== EIF4G2 – Eukaryotic translation initiation factor 4 gamma 2 in Gallus gallus ==

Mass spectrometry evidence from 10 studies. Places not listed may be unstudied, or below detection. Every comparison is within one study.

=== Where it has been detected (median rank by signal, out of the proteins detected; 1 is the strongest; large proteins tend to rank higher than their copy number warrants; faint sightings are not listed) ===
- DT40 cells	#320 of 5100 (2 studies, 280 to 350)
- bursa of Fabricius (Gallus gallus with Reticuloendotheliosis virus)	#350 of 5600 (1 study)
- midbrain	#480 of 5800 (1 study)
- chondrogenic micromass culture	#870 of 5900 (1 study)
- brain	#1000 of 6300 (1 study)
- breast muscle	#550 of 1300 (1 study)
- liver	#1200 of 5300 (1 study)

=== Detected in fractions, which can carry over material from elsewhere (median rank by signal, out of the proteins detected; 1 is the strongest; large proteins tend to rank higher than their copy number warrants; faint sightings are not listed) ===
- DT40 cells, chromatin	#560 of 4200 (1 study)

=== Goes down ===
- chondrogenic micromass cultures from chicken embryonic limb bud chondroprogenitor cells | day 6 vs day 1 of chondrogenic culture | 1.5-fold (n=3)

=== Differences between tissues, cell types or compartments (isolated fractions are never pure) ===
- Gallus gallus embryo cells | migrasomes (collagen) vs cell body | 1.7-fold lower (n=3)
- Gallus gallus embryo cells | migrasomes (trypsin) vs cell body | 1.7-fold lower (n=2)

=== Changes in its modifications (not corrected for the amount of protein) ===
- S390 phosphorylation (F1P4A7): chicken embryos (blastoderm) | diapause (cold storage at 16 °C for about a week) vs fresh | 1.9-fold higher (n=3)
- S390 phosphorylation (F1P4A7): chicken embryos (blastoderm) | 4 h incubation at 37.8 °C vs diapause | 1.9-fold lower (n=3)